**Proteins in a mitochondria-enriched fraction from wild-type human HEK293 cells [1-355 of 7117]**

Mitochondria were isolated from wild-type human embryonic kidney HEK293 cells with a commercial kit. The kit permeabilizes the cells, removes nuclei and debris with a low-speed spin, and pellets mitochondria with a medium-speed spin. These cells were the wild-type reference in a study of HEMK1, a methyltransferase thought to modify the glutamine in the GGQ loop of mitochondrial translation release factors.

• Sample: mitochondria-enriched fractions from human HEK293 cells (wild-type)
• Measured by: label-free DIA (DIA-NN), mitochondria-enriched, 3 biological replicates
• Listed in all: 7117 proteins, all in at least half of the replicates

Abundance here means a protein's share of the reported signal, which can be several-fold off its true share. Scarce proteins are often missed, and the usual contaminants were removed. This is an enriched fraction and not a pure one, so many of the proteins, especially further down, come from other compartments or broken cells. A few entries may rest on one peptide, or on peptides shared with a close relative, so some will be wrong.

| rank | gene | accession | share (ppm) | usual location |
| --- | --- | --- | --- | --- |
| 1 | H4C1 | P62805 | 46000 | nucleus and chromosome |
| 2 | ATP5F1A | P25705 | 25000 | mitochondrion and cell membrane |
| 3 | PRDX4 | Q13162 | 15000 | cytoplasm and endoplasmic reticulum |
| 4 | H1-4 | P10412 | 10000 | nucleus and chromosome |
| 5 | PHB2 | Q99623 | 10000 | mitochondrion and cytoplasm |
| 6 | ATP5F1B | P06576 | 9200 | mitochondrion |
| 7 | HSP90B1 | P14625 | 8000 | endoplasmic reticulum and sarcoplasmic reticulum lumen |
| 8 | H2BC11 | P06899 | 7900 | nucleus and chromosome |
| 9 | HSPA8 | P11142 | 6100 | cytoplasm and melanosome |
| 10 | ACTB | P60709 | 6100 | cytoplasm and cytoskeleton |
| 11 | PHB1 | P35232 | 6000 | mitochondrion and nucleus |
| 12 | COX4I1 | P13073 | 5500 | mitochondrion |
| 13 | HSPD1 | P10809 | 5400 | mitochondrion |
| 14 | HSPE1 | P61604 | 5200 | mitochondrion |
| 15 | RPL27A | P46776 | 5200 | cytoplasm |
| 16 | LRRC59 | Q96AG4 | 5100 | microsome membrane and endoplasmic reticulum |
| 17 | CANX | P27824 | 4800 | endoplasmic reticulum and mitochondrion |
| 18 | VDAC1 | P21796 | 4600 | mitochondrion and cell membrane |
| 19 | HSPA5 | P11021 | 4400 | endoplasmic reticulum and melanosome |
| 20 | MDH2 | P40926 | 4200 | mitochondrion |
| 21 | CKAP4 | Q07065 | 4100 | endoplasmic reticulum and cell membrane |
| 22 | PDIA3 | P30101 | 4100 | endoplasmic reticulum and melanosome |
| 23 | SDHB | P21912 | 3900 | mitochondrion |
| 24 | UBB | P0CG47 | 3800 | cytoplasm and nucleus |
| 25 | SLC25A24 | Q6NUK1 | 3700 | mitochondrion |
| 26 | SSR4 | P51571 | 3600 | endoplasmic reticulum |
| 27 | C1QBP | Q07021 | 3600 | mitochondrion and nucleus |
| 28 | SLC25A4 | P12235 | 3500 | mitochondrion and membrane |
| 29 | RPL14 | P50914 | 3500 | cytoplasm |
| 30 | HNRNPA2B1 | P22626 | 3200 | nucleus and nucleoplasm |
| 31 | TUFM | P49411 | 3000 | mitochondrion |
| 32 | SLC25A11 | Q02978 | 3000 | mitochondrion |
| 33 | LMNB1 | P20700 | 2900 | nucleus |
| 34 | UQCRFS1 | P47985 | 2800 | mitochondrion |
| 35 | RPN1 | P04843 | 2800 | endoplasmic reticulum and melanosome |
| 36 | KRT8 | P05787 | 2800 | cytoplasm and nucleus |
| 37 | RPL22 | P35268 | 2700 | cytoplasm |
| 38 | ATP5PO | P48047 | 2600 | mitochondrion |
| 39 | DDOST | P39656 | 2600 | endoplasmic reticulum |
| 40 | P4HB | P07237 | 2600 | endoplasmic reticulum and melanosome |
| 41 | RPL18 | Q07020 | 2600 | cytoplasm and cytosol |
| 42 | TFAM | Q00059 | 2500 | mitochondrion |
| 43 | TM9SF3 | Q9HD45 | 2500 | membrane |
| 44 | ATP2A2 | P16615 | 2500 | endoplasmic reticulum and sarcoplasmic reticulum membrane |
| 45 | RPL6 | Q02878 | 2300 | cytoplasm and cytosol |
| 46 | AHNAK | Q09666 | 2300 | nucleus |
| 47 | ATP5F1D | P30049 | 2300 | mitochondrion |
| 48 | ATP1A1 | P05023 | 2300 | cell membrane and basolateral cell membrane |
| 49 | MACROH2A1 | O75367 | 2300 | nucleus and chromosome |
| 50 | TMEM109 | Q9BVC6 | 2200 | nucleus and endoplasmic reticulum |
| 51 | GOT2 | P00505 | 2200 | mitochondrion and cell membrane |
| 52 | HSPA9 | P38646 | 2200 | mitochondrion and nucleus |
| 53 | NME1 | P15531 | 2200 | cytoplasm and nucleus |
| 54 | NDUFB9 | Q9Y6M9 | 2200 | mitochondrion |
| 55 | RPL36 | Q9Y3U8 | 2200 | cytoplasm and cytosol |
| 56 | CALR | P27797 | 2100 | endoplasmic reticulum and cytoplasm |
| 57 | SRSF3 | P84103 | 2100 | nucleus and cytoplasm |
| 58 | HADH | Q16836 | 2100 | mitochondrion |
| 59 | RPL15 | P61313 | 2100 | cytoplasm |
| 60 | TFRC | P02786 | 2100 | cell membrane and melanosome |
| 61 | CYB5R3 | P00387 | 2100 | endoplasmic reticulum and mitochondrion |
| 62 | APMAP | Q9HDC9 | 2100 | membrane |
| 63 | HSD17B4 | P51659 | 2000 | peroxisome |
| 64 | OCIAD1 | Q9NX40 | 2000 | endosome |
| 65 | UQCRC1 | P31930 | 2000 | mitochondrion |
| 66 | SLIRP | Q9GZT3 | 2000 | mitochondrion and nucleus |
| 67 | RPL4 | P36578 | 2000 | cytoplasm |
| 68 | RPL7 | P18124 | 2000 | cytoplasm |
| 69 | KRT18 | P05783 | 2000 | nucleus and cytoplasm |
| 70 | PPIB | P23284 | 2000 | virion and endoplasmic reticulum |
| 71 | SDHA | P31040 | 1900 | mitochondrion |
| 72 | BSG | P35613 | 1900 | melanosome and cell membrane |
| 73 | PRDX3 | P30048 | 1900 | mitochondrion and cytoplasm |
| 74 | APOO | Q9BUR5 | 1900 | mitochondrion and secreted |
| 75 | ATP5MF | P56134 | 1900 | mitochondrion |
| 76 | MT-CO2 | P00403 | 1900 | mitochondrion |
| 77 | NNT | Q13423 | 1900 | mitochondrion |
| 78 | MRPL21 | Q7Z2W9 | 1900 | mitochondrion |
| 79 | VIM | P08670 | 1900 | cytoplasm and cytoskeleton |
| 80 | LRPPRC | P42704 | 1800 | mitochondrion and nucleus |
| 81 | COX5A | P20674 | 1800 | mitochondrion |
| 82 | MIF | P14174 | 1800 | secreted and cytoplasm |
| 83 | SHMT2 | P34897 | 1800 | mitochondrion and cytoplasm |
| 84 | CS | O75390 | 1800 | mitochondrion |
| 85 | COX5B | P10606 | 1800 | mitochondrion |
| 86 | ETFB | P38117 | 1800 | mitochondrion |
| 87 | SLC3A2 | P08195 | 1800 | apical cell membrane and cell membrane |
| 88 | NDUFS3 | O75489 | 1800 | mitochondrion |
| 89 | COX7A2 | P14406 | 1700 | mitochondrion |
| 90 | SRSF1 | Q07955 | 1700 | cytoplasm and nucleus |
| 91 | RPL13 | P26373 | 1700 | cytoplasm |
| 92 | TUBAL3 | A6NHL2 | 1700 | cytoplasm and cytoskeleton |
| 93 | NDUFV2 | P19404 | 1700 | mitochondrion |
| 94 | ATP5PB | P24539 | 1700 | mitochondrion |
| 95 | SRSF7 | Q16629 | 1700 | nucleus and cytoplasm |
| 96 | RAB7A | P51149 | 1600 | cytoplasmic vesicle and phagosome membrane |
| 97 | TRAP1 | Q12931 | 1600 | mitochondrion |
| 98 | ACOT9 | Q9Y305 | 1600 | mitochondrion |
| 99 | NDUFS8 | O00217 | 1600 | mitochondrion |
| 100 | SSR1 | P43307 | 1600 | endoplasmic reticulum |
| 101 | SUB1 | P53999 | 1600 | nucleus |
| 102 | PDHA1 | P08559 | 1600 | mitochondrion |
| 103 | SNRPD3 | P62318 | 1600 | cytoplasm and cytosol |
| 104 | H2AZ1 | P0C0S5 | 1600 | nucleus and chromosome |
| 105 | SAMM50 | Q9Y512 | 1600 | mitochondrion and cytoplasm |
| 106 | GAPDH | P04406 | 1600 | cytoplasm and cytosol |
| 107 | ATP5PD | O75947 | 1600 | mitochondrion |
| 108 | NDUFS7 | O75251 | 1600 | mitochondrion |
| 109 | RHOA | P61586 | 1500 | cell membrane and cytoplasm |
| 110 | TM9SF4 | Q92544 | 1500 | membrane and Golgi |
| 111 | SPTAN1 | Q13813 | 1500 | cytoplasm and cytoskeleton |
| 112 | NDUFA4 | O00483 | 1500 | mitochondrion |
| 113 | RPS25 | P62851 | 1500 | cytoplasm |
| 114 | MRPL12 | P52815 | 1500 | mitochondrion |
| 115 | HSPA1A | P0DMV8 | 1500 | cytoplasm and nucleus |
| 116 | RPL13A | P40429 | 1500 | cytoplasm |
| 117 | GNB1 | P62873 | 1500 |  |
| 118 | HSP90AB1 | P08238 | 1500 | cytoplasm and melanosome |
| 119 | ANXA6 | P08133 | 1400 | cytoplasm and melanosome |
| 120 | RACK1 | P63244 | 1400 | cell membrane and cytoplasm |
| 121 | RPL17 | P18621 | 1400 | cytoplasm |
| 122 | ANXA1 | P04083 | 1400 | nucleus and cytoplasm |
| 123 | RPL7A | P62424 | 1400 | cytoplasm |
| 124 | RPL38 | P63173 | 1400 | cytoplasm |
| 125 | NDUFA13 | Q9P0J0 | 1400 | mitochondrion and nucleus |
| 126 | HNRNPK | P61978 | 1400 | cytoplasm and nucleus |
| 127 | PDIA6 | Q15084 | 1400 | endoplasmic reticulum and cell membrane |
| 128 | SFXN1 | Q9H9B4 | 1400 | mitochondrion |
| 129 | PRDX5 | P30044 | 1400 | mitochondrion and cytoplasm |
| 130 | LMAN2 | Q12907 | 1300 | endoplasmic reticulum and Golgi |
| 131 | NDUFA2 | O43678 | 1300 | mitochondrion |
| 132 | PGRMC2 | O15173 | 1300 | membrane and nucleus |
| 133 | MTDH | Q86UE4 | 1300 | endoplasmic reticulum and nucleus |
| 134 | PDHB | P11177 | 1300 | mitochondrion |
| 135 | SSBP1 | Q04837 | 1300 | mitochondrion |
| 136 | GALNT2 | Q10471 | 1300 | Golgi and secreted |
| 137 | RPN2 | P04844 | 1300 | endoplasmic reticulum |
| 138 | SLC25A1 | P53007 | 1300 | mitochondrion |
| 139 | NDUFB3 | O43676 | 1300 | mitochondrion |
| 140 | HADHB | P55084 | 1200 | mitochondrion and endoplasmic reticulum |
| 141 | ANXA5 | P08758 | 1200 |  |
| 142 | ESYT1 | Q9BSJ8 | 1200 | endoplasmic reticulum and cell membrane |
| 143 | COX7C | P15954 | 1200 | mitochondrion |
| 144 | RPL30 | P62888 | 1200 | cytoplasm |
| 145 | CPD | O75976 | 1200 | cell membrane |
| 146 | POR | P16435 | 1200 | endoplasmic reticulum |
| 147 | SPTBN1 | Q01082 | 1200 | cytoplasm and cytoskeleton |
| 148 | PGAM5 | Q96HS1 | 1200 | mitochondrion |
| 149 | RPS9 | P46781 | 1200 | cytoplasm and nucleus |
| 150 | RPL35 | P42766 | 1200 | cytoplasm |
| 151 | ACAD11 | Q709F0 | 1200 | peroxisome and mitochondrion |
| 152 | VDAC3 | Q9Y277 | 1200 | mitochondrion and membrane |
| 153 | NME3 | Q13232 | 1100 | mitochondrion and cytoplasm |
| 154 | CDC42 | P60953 | 1100 | cell membrane and cytoplasm |
| 155 | HNRNPD | Q14103 | 1100 | nucleus and cytoplasm |
| 156 | PDIA4 | P13667 | 1100 | endoplasmic reticulum and melanosome |
| 157 | GNB3 | P16520 | 1100 |  |
| 158 | RAN | P62826 | 1100 | nucleus and cytoplasm |
| 159 | NSDHL | Q15738 | 1100 | endoplasmic reticulum and lipid droplet |
| 160 | SFPQ | P23246 | 1100 | nucleus and cytoplasm |
| 161 | FBL | P22087 | 1100 | nucleus and nucleolus |
| 162 | NDUFS1 | P28331 | 1100 | mitochondrion |
| 163 | ITGB1 | P05556 | 1100 | cell membrane and cell projection |
| 164 | AIFM1 | O95831 | 1100 | mitochondrion and cytoplasm |
| 165 | FKBP2 | P26885 | 1100 | endoplasmic reticulum |
| 166 | PKM | P14618 | 1000 | cytoplasm and nucleus |
| 167 | NSF | P46459 | 1000 | cytoplasm |
| 168 | TXNDC5 | Q8NBS9 | 1000 | endoplasmic reticulum |
| 169 | ERP29 | P30040 | 1000 | endoplasmic reticulum and melanosome |
| 170 | VAPA | Q9P0L0 | 1000 | endoplasmic reticulum and cell membrane |
| 171 | AK2 | P54819 | 1000 | mitochondrion |
| 172 | NDUFB4 | O95168 | 1000 | mitochondrion |
| 173 | GRPEL1 | Q9HAV7 | 1000 | mitochondrion |
| 174 | TMEM43 | Q9BTV4 | 1000 | endoplasmic reticulum and nucleus |
| 175 | LETM1 | O95202 | 1000 | mitochondrion |
| 176 | AGK | Q53H12 | 1000 | mitochondrion |
| 177 | PRKCSH | P14314 | 1000 | endoplasmic reticulum |
| 178 | TMX1 | Q9H3N1 | 1000 | endoplasmic reticulum and mitochondrion |
| 179 | ALYREF | Q86V81 | 1000 | nucleus and cytoplasm |
| 180 | IKBIP | Q70UQ0 | 1000 | endoplasmic reticulum |
| 181 | RAB11A | P62491 | 1000 | cell membrane and endosome membrane |
| 182 | SRSF4 | Q08170 | 990 | nucleus |
| 183 | GPD2 | P43304 | 990 | mitochondrion |
| 184 | RPL9 | P32969 | 990 | cytoplasm |
| 185 | LMNA | P02545 | 990 | nucleus and nucleoplasm |
| 186 | PRAF2 | O60831 | 980 | endosome membrane |
| 187 | SNRPD2 | P62316 | 970 | cytoplasm and cytosol |
| 188 | SEC61B | P60468 | 960 | endoplasmic reticulum |
| 189 | HADHA | P40939 | 960 | mitochondrion |
| 190 | LAMP1 | P11279 | 960 | lysosome and endosome membrane |
| 191 | VCP | P55072 | 950 | cytoplasm and cytosol |
| 192 | RPL27 | P61353 | 950 | cytoplasm and cytosol |
| 193 | PPIA | P62937 | 950 | cytoplasm and secreted |
| 194 | TMEM33 | P57088 | 950 | endoplasmic reticulum and melanosome |
| 195 | COA3 | Q9Y2R0 | 940 | mitochondrion |
| 196 | CISD2 | Q8N5K1 | 930 | endoplasmic reticulum and mitochondrion |
| 197 | MT-ATP6 | P00846 | 930 | mitochondrion |
| 198 | LMAN1 | P49257 | 930 | endoplasmic reticulum and Golgi |
| 199 | TOMM40 | O96008 | 930 | mitochondrion |
| 200 | DPM3 | Q9P2X0 | 920 | endoplasmic reticulum |
| 201 | SND1 | Q7KZF4 | 920 | cytoplasm and nucleus |
| 202 | TOMM70 | O94826 | 920 | mitochondrion |
| 203 | SCARB2 | Q14108 | 920 | lysosome |
| 204 | SLC1A5 | Q15758 | 910 | cell membrane and melanosome |
| 205 | RPLP0 | P05388 | 910 | nucleus and cytoplasm |
| 206 | STIP1 | P31948 | 910 | cytoplasm and nucleus |
| 207 | GNB2 | P62879 | 910 | cytoplasm and perinuclear region |
| 208 | STT3B | Q8TCJ2 | 900 | endoplasmic reticulum |
| 209 | DPM1 | O60762 | 900 | endoplasmic reticulum |
| 210 | ALDH18A1 | P54886 | 890 | mitochondrion |
| 211 | ATP1B3 | P54709 | 890 | apical cell membrane and basolateral cell membrane |
| 212 | MRPL58 | Q14197 | 890 | mitochondrion |
| 213 | AFG3L2 | Q9Y4W6 | 890 | mitochondrion |
| 214 | ATP5MG | O75964 | 880 | mitochondrion |
| 215 | DNAJA3 | Q96EY1 | 880 | mitochondrion and cytoplasm |
| 216 | EEF2 | P13639 | 870 | cytoplasm and nucleus |
| 217 | RPS3 | P23396 | 870 | cytoplasm and nucleus |
| 218 | RCN1 | Q15293 | 870 | endoplasmic reticulum |
| 219 | SLC25A13 | Q9UJS0 | 860 | mitochondrion |
| 220 | SLC25A3 | Q00325 | 860 | mitochondrion |
| 221 | GLUD1 | P00367 | 840 | mitochondrion and endoplasmic reticulum |
| 222 | ACAT1 | P24752 | 840 | mitochondrion |
| 223 | MRPL13 | Q9BYD1 | 830 | mitochondrion |
| 224 | HNRNPU | Q00839 | 830 | nucleus and chromosome |
| 225 | MOGS | Q13724 | 830 | endoplasmic reticulum |
| 226 | HK1 | P19367 | 830 | mitochondrion and cytoplasm |
| 227 | PGRMC1 | O00264 | 830 | microsome membrane and smooth endoplasmic reticulum membrane |
| 228 | NDUFB1 | O75438 | 810 | mitochondrion |
| 229 | ERP44 | Q9BS26 | 810 | endoplasmic reticulum |
| 230 | DLST | P36957 | 810 | mitochondrion and nucleus |
| 231 | FUS | P35637 | 810 | nucleus |
| 232 | EPHX1 | P07099 | 810 | microsome membrane and endoplasmic reticulum |
| 233 | SNRNP70 | P08621 | 810 | nucleus and nucleoplasm |
| 234 | VAPB | O95292 | 810 | endoplasmic reticulum |
| 235 | CAT | P04040 | 810 | peroxisome |
| 236 | MACROD1 | Q9BQ69 | 810 | nucleus |
| 237 | ATAD3A | Q9NVI7 | 810 | mitochondrion |
| 238 | NDUFB8 | O95169 | 800 | mitochondrion |
| 239 | S100A10 | P60903 | 800 |  |
| 240 | NDUFB10 | O96000 | 800 | mitochondrion |
| 241 | OXCT1 | P55809 | 790 | mitochondrion |
| 242 | CHCHD3 | Q9NX63 | 790 | mitochondrion and cytoplasm |
| 243 | RPS10 | P46783 | 780 | cytoplasm and nucleus |
| 244 | ETFA | P13804 | 780 | mitochondrion |
| 245 | BCAP31 | P51572 | 770 | endoplasmic reticulum |
| 246 | SACM1L | Q9NTJ5 | 770 | endoplasmic reticulum and Golgi |
| 247 | H1-10 | Q92522 | 770 | nucleus and chromosome |
| 248 | HNRNPM | P52272 | 760 | nucleus and nucleolus |
| 249 | HM13 | Q8TCT9 | 760 | endoplasmic reticulum and membrane |
| 250 | IGF2R | P11717 | 760 | Golgi and endosome membrane |
| 251 | EMD | P50402 | 750 | nucleus |
| 252 | DHX9 | Q08211 | 750 | nucleus and nucleoplasm |
| 253 | ACADM | P11310 | 750 | mitochondrion |
| 254 | HMGA2 | P52926 | 750 | nucleus |
| 255 | TIMM50 | Q3ZCQ8 | 750 | mitochondrion and nucleus |
| 256 | MRPL19 | P49406 | 740 | mitochondrion |
| 257 | BAG2 | O95816 | 740 |  |
| 258 | RAB14 | P61106 | 730 | recycling endosome and early endosome membrane |
| 259 | FKBP8 | Q14318 | 730 | mitochondrion |
| 260 | ANXA11 | P50995 | 730 | cytoplasm and melanosome |
| 261 | RPL8 | P62917 | 720 | cytoplasm |
| 262 | ATP5MK | Q96IX5 | 720 | mitochondrion |
| 263 | NDUFA10 | O95299 | 720 | mitochondrion |
| 264 | FAU | P62861 | 700 | cytoplasm and nucleus |
| 265 | NDUFS2 | O75306 | 700 | mitochondrion |
| 266 | NCSTN | Q92542 | 700 | membrane and cytoplasmic vesicle membrane |
| 267 | MRPL54 | Q6P161 | 700 | mitochondrion |
| 268 | EEF1G | P26641 | 700 |  |
| 269 | MTX1 | Q13505 | 700 | membrane and mitochondrion |
| 270 | MRPS23 | Q9Y3D9 | 690 | mitochondrion |
| 271 | PCBP3 | P57721 | 690 | cytoplasm |
| 272 | PREB | Q9HCU5 | 690 | endoplasmic reticulum and nucleus |
| 273 | OSTC | Q9NRP0 | 690 | endoplasmic reticulum and membrane |
| 274 | NDUFA3 | O95167 | 680 | mitochondrion |
| 275 | HP1BP3 | Q5SSJ5 | 680 | nucleus and chromosome |
| 276 | SLC35B2 | Q8TB61 | 680 | Golgi |
| 277 | RPS6 | P62753 | 670 | cytoplasm and nucleus |
| 278 | TMED9 | Q9BVK6 | 670 | endoplasmic reticulum and Golgi |
| 279 | FAF2 | Q96CS3 | 670 | cytoplasm and lipid droplet |
| 280 | CLTCL1 | P53675 | 660 | cytoplasmic vesicle membrane and membrane |
| 281 | ACAD9 | Q9H845 | 660 | mitochondrion |
| 282 | FLOT1 | O75955 | 660 | cell membrane and endosome |
| 283 | DLD | P09622 | 660 | mitochondrion and nucleus |
| 284 | FLOT2 | Q14254 | 660 | cell membrane and membrane |
| 285 | OAT | P04181 | 660 | mitochondrion |
| 286 | CCDC47 | Q96A33 | 650 | endoplasmic reticulum and rough endoplasmic reticulum membrane |
| 287 | ECH1 | Q13011 | 650 | mitochondrion and peroxisome |
| 288 | AAAS | Q9NRG9 | 650 | nucleus and nuclear pore complex |
| 289 | NDUFAF3 | Q9BU61 | 650 | nucleus and mitochondrion |
| 290 | RPSA | P08865 | 650 | cell membrane and cytoplasm |
| 291 | ATP6V0A1 | Q93050 | 650 | cytoplasmic vesicle and clathrin-coated vesicle membrane |
| 292 | ILF2 | Q12905 | 650 | nucleus and nucleolus |
| 293 | GNAS | P63092 | 640 | cell membrane |
| 294 | NDUFA5 | Q16718 | 640 | mitochondrion |
| 295 | RPL12 | P30050 | 640 | cytoplasm |
| 296 | MRPL47 | Q9HD33 | 640 | mitochondrion |
| 297 | PARP1 | P09874 | 640 | chromosome and nucleus |
| 298 | UQCRC2 | P22695 | 630 | mitochondrion |
| 299 | ABCD3 | P28288 | 630 | peroxisome |
| 300 | NT5DC2 | Q9H857 | 630 | cytoplasm |
| 301 | RPS18 | P62269 | 630 | cytoplasm |
| 302 | PRDX1 | Q06830 | 630 | cytoplasm and melanosome |
| 303 | DNAJB11 | Q9UBS4 | 630 | endoplasmic reticulum |
| 304 | CD47 | Q08722 | 620 | cell membrane |
| 305 | HNRNPA1 | P09651 | 620 | nucleus and cytoplasm |
| 306 | STOML2 | Q9UJZ1 | 620 | cell membrane and mitochondrion |
| 307 | GRSF1 | Q12849 | 620 | mitochondrion and cytoplasm |
| 308 | HSDL2 | Q6YN16 | 620 | peroxisome and mitochondrion |
| 309 | RPL19 | P84098 | 620 | cytoplasm |
| 310 | ATP5F1C | P36542 | 620 | mitochondrion |
| 311 | HNRNPCL1 | O60812 | 620 | nucleus |
| 312 | CKMT1A | P12532 | 600 | mitochondrion |
| 313 | DAD1 | P61803 | 600 | endoplasmic reticulum |
| 314 | LONP1 | P36776 | 600 | mitochondrion |
| 315 | CPOX | P36551 | 600 | mitochondrion |
| 316 | RPS21 | P63220 | 600 | cytoplasm and cytosol |
| 317 | NDUFV3 | P56181 | 590 | mitochondrion |
| 318 | SLC16A1 | P53985 | 590 | cell membrane and basolateral cell membrane |
| 319 | ALDH3A2 | P51648 | 590 | microsome membrane and endoplasmic reticulum |
| 320 | ECI1 | P42126 | 590 | mitochondrion |
| 321 | MRPL50 | Q8N5N7 | 590 | mitochondrion |
| 322 | MRPL15 | Q9P015 | 590 | mitochondrion |
| 323 | NDUFS6 | O75380 | 590 | mitochondrion |
| 324 | RPL23 | P62829 | 580 | cytoplasm |
| 325 | NOMO3 | P69849 | 580 | endoplasmic reticulum |
| 326 | ATP5PF | P18859 | 580 | mitochondrion |
| 327 | NDUFA9 | Q16795 | 580 | mitochondrion |
| 328 | LPCAT1 | Q8NF37 | 580 | endoplasmic reticulum and Golgi |
| 329 | NPM1 | P06748 | 580 | nucleus and nucleolus |
| 330 | RHOT2 | Q8IXI1 | 580 | mitochondrion |
| 331 | BRI3BP | Q8WY22 | 570 | mitochondrion |
| 332 | SRSF9 | Q13242 | 570 | nucleus |
| 333 | TMEM223 | A0PJW6 | 570 | mitochondrion |
| 334 | RPS16 | P62249 | 570 | cytoplasm and nucleus |
| 335 | IARS2 | Q9NSE4 | 570 | mitochondrion |
| 336 | ACSL3 | O95573 | 570 | mitochondrion and peroxisome |
| 337 | CNP | P09543 | 570 | membrane and melanosome |
| 338 | NDUFAF4 | Q9P032 | 570 | mitochondrion and membrane |
| 339 | LGALS3BP | Q08380 | 570 | secreted and extracellular space |
| 340 | RAB5C | P51148 | 560 | cell membrane and early endosome membrane |
| 341 | IDH3A | P50213 | 560 | mitochondrion |
| 342 | DEK | P35659 | 550 | nucleus |
| 343 | NUP210 | Q8TEM1 | 550 | nucleus and nuclear pore complex |
| 344 | HMOX2 | P30519 | 550 | microsome membrane and endoplasmic reticulum |
| 345 | LIN7C | Q9NUP9 | 550 | cell membrane and basolateral cell membrane |
| 346 | ALDH2 | P05091 | 550 | mitochondrion |
| 347 | MRPL38 | Q96DV4 | 550 | mitochondrion |
| 348 | ALDOA | P04075 | 550 | cytoplasm and myofibril |
| 349 | AK3 | Q9UIJ7 | 540 | mitochondrion |
| 350 | MYH9 | P35579 | 540 | cytoplasm and cytoskeleton |
| 351 | B3GAT3 | O94766 | 540 | Golgi |
| 352 | DNAJC19 | Q96DA6 | 540 | mitochondrion |
| 353 | TP53 | P04637 | 540 | cytoplasm and nucleus |
| 354 | SNRPD1 | P62314 | 540 | cytoplasm and cytosol |
| 355 | NCL | P19338 | 540 | nucleus and nucleolus |

Components of the mitochondrial inner membrane and matrix rank highly, including ATP synthase subunits ATP5F1A and ATP5F1B, the prohibitins, COX4I1, the HSPD1–HSPE1 chaperonin and the mitochondrial nucleoid protein TFAM. The fraction is crude. Histones, ribosomal proteins and endoplasmic reticulum proteins such as endoplasmin, calnexin, BiP and the oligosaccharyltransferase subunits are also abundant, as expected from a single differential centrifugation step.